## TG O-50:1

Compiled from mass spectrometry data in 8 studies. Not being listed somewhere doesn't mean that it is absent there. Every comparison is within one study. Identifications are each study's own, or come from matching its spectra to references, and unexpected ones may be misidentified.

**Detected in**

- blood plasma (Mus musculus) [2 studies]
- blood plasma (Homo sapiens) [1 study]
- HT-1080 cells (Homo sapiens) [1 study]
- heart (Mus musculus) [1 study]
- liver (Mus musculus) [1 study]
- heart ventricle (Mus musculus) [1 study]

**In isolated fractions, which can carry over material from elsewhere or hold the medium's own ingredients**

- skeletal muscle, mitochondria (Homo sapiens) [1 study]
- kidney cortex, mitochondria (Rattus norvegicus) [1 study]

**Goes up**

- plasma of female mice with experimental autoimmune encephalomyelitis; lauric acid-rich diet vs normal chow, both with vehicle: 3.2× (n=9)
- blood plasma of 26-week-old female mice; alkylglycerol diet vs standard chow, in dilated cardiomyopathy: 10× (n=7)
- blood plasma of 26-week-old female mice; alkylglycerol diet vs standard chow, in non-transgenic mice: 11× (n=11)
- blood plasma of 26-week-old male mice; alkylglycerol diet vs standard chow, in dilated cardiomyopathy: 1.8× (n=8)
- ventricles of 26-week-old female mice; alkylglycerol diet vs standard chow, in dilated cardiomyopathy: 15× (n=7)
- ventricles of 26-week-old female mice; alkylglycerol diet vs standard chow, in non-transgenic mice: 24× (n=11)
- ventricles of 26-week-old male mice; alkylglycerol diet vs standard chow, in dilated cardiomyopathy: 5.6× (n=8)
- ventricles of 26-week-old male mice; alkylglycerol diet vs standard chow, in non-transgenic mice: 16× (n=7)